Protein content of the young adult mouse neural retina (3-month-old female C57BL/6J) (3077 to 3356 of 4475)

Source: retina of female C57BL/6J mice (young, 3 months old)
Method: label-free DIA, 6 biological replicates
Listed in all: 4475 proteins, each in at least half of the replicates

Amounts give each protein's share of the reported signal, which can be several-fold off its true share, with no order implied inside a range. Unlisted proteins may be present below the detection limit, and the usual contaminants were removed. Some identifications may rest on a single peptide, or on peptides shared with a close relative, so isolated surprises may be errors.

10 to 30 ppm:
Acads
Acsf3
Adh1
Adrm1
Ahi1
Aif1
Alcam
Arhgef12
Arih2
Armc1
Asap1
Asap2
Asns
Atcay
Atl2
Atxn1
Banf1
Bcl2l1
Bnip3
Bpnt2
C1qb
Cabp4
Cat
Cavin1
Ccdc136
Ccdc92
Ccnk
Ccny
Cdk11b
Cebpzos
Chmp1a
Chmp1b2
Chmp3
Clcc1
Clip1
Clip2
Clpb
Clstn1
Cntnap1
Commd9
Cox7a2l
Cpne5
Cpped1
Crnkl1
Cstf1
Cstf2t
Ctc1
Ctps2
Dclk2
Ddhd1
Dhrs7b
Dhx8
Dmac1
Dnajc13
Dnajc24
Dnajc7
Ech1
Ecpas
Ecsit
Eea1
Egflam
Ei24
Eif1ax
Eif2b1
Eif2b5
Eif5b
Elac2
Emc10
Enah
Engase
Epha4
Erap1
Etf1
Exoc4
Fah
Fam107b
Fam98c
Fbxo6
Fcsk
Fgg
Flnb
Flot1
Flot2
Fnbp1
Fxn
Gbp2
Gfm1
Gna14
Gnb2
Golga7
Gosr2
Gpr179
Grip1
Gstm7
Gtf2a1
Gtf3c1
Gys1
H2bc7/H2bc9/H2bc4/…
Hdhd3
Herc4
Hint3
Hkdc1
Hmg20a
Homer1
Hsd17b11
Hspa13
Iah1
Iap
Ift22
Isca1
Itgav
Itgb5
Jak1
Jmy
Jpt1
Kcnd3
Kifap3
Klc4
Kpna6
L1cam
L2hgdh
Lactb2
Lactbl1
Lemd3
Lgals3bp
Llgl1
Lnpep
Lrit2
Lsm1
Lsm14a
Lsm14b
Lyrm4
Magt1
Mal2
Maneal
Mark2
Mbd3
Mcat
Mdm1
Men1
Mettl16
Mff
Mien1
Mix23
Mob2
Mrfap1
Mrpl4
Mrps5
Mtmr7
Mvk
Naa15
Nanp
Ncbp2as2
Nelfa
Nelfcd
Nf1
Nfatc2ip
Ngly1
Nop10
Npepl1
Nsdhl
Nt5c2
Nudt14
Nxn
Nxnl2
Ocrl
Ormdl1
Osbp2
Osbpl8
Pacs2
Pard6b
Pdlim4
Phf24
Pigk
Pir
Pitpnm3
Plcb1
Plcd3
Plekha7
Plin3
Plscr1
Plxna1
Pmpcb
Pnkp
Pofut2
Pold3
Ppcs
Ppif
Ppip5k1
Ppm1f
Ppox
Ppp1r21
Ppp2r5b
Ppp6r3
Prkaa1
Prkag1
Prkar1b
Prkrip1
Psmg1
Q3TQI7, Splicing factor C9orf78 homolog
Rab3gap1
Rab4a
Rabl6
Rapgef4
Rasa1
Rbm15
Rbm22
Rbpms
Rdh10
Rdh5
Retreg2
Retreg3
Ring1
Rnf11
Rnf114
Rnf40
Rps27l
Rptor
Rrp1b
Rsrc2
S100a13
S1pr1
Samd7
Sars2
Sbf1
Sgpl1
Sik3
Sin3a
Sirt5
Skic2
Slc25a23
Slc4a8
Slc7a14
Smdt1
Smim26
Smim8
Snrnp27
Sorbs3
Sorcs2
Sphkap
Srgap2
Supt16h
Synrg
Tars3
Tbrg4
Tcp11l1
Tle3
Tmem222
Tmem63b
Tmub1
Tnfaip8
Tnks1bp1
Tnpo2
Tox4
Tpbg
Trappc10
Trarg1
Ttc9c
Ube2r2
Ubfd1
Usp19
Usp30
Usp47
Vcpip1
Vmp1
Vps11
Vps33b
Vps4b
Vwa8
Wapl
Wasf1
Wbp4
Wdr6
Wipf2
Wipi2
Wwox
Yars2
Ythdf2
Zc3h11a
Zc3h14